Title: Bacteroides thetaiotaomicron BT_4371, Peptidyl-prolyl cis-trans isomerase

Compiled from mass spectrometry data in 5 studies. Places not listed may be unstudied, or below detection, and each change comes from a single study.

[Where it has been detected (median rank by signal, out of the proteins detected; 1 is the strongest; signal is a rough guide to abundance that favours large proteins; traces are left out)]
  cultured cells; rank 140 of 1900 (4 studies, 130 to 160)
  cultured cells (Bacteroides thetaiotaomicron with Agathobacter rectalis); rank 180 of 2000 (1 study)

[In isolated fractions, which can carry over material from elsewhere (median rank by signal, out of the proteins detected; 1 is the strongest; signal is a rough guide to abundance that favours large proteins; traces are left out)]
  cultured cells, membranes; rank 49 of 3200 (1 study)

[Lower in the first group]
  Bacteroides thetaiotaomicron VPI-5482 cultures in minimal medium | egg-white protein vs glucose as sole carbon source | 1.7-fold (n=3)
  Bacteroides thetaiotaomicron VPI-5482 cultures in minimal medium | mucin vs glucose as sole carbon source | 1.5-fold (n=3)
  whole cells of Bacteroides thetaiotaomicron VPI-5482 | rokA (glucokinase) deletion vs wild type | 1.7-fold (n=5)
  whole cells of Bacteroides thetaiotaomicron VPI-5482 | rokA deletion in ppGpp0 background vs ppGpp0 alone | 1.7-fold (n=6)